Title: faah (Fatty-acid amide hydrolase 1), Danio rerio

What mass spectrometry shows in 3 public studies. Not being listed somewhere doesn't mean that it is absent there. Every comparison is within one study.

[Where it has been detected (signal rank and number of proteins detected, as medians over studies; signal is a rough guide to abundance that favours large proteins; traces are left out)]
liver — rank 2600 of 5200 (1 study)
larva — rank 4100 of 6000 (1 study)

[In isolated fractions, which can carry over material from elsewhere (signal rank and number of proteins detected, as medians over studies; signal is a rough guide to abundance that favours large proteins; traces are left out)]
skeletal muscle, mitochondria — rank 160 of 1100 (1 study)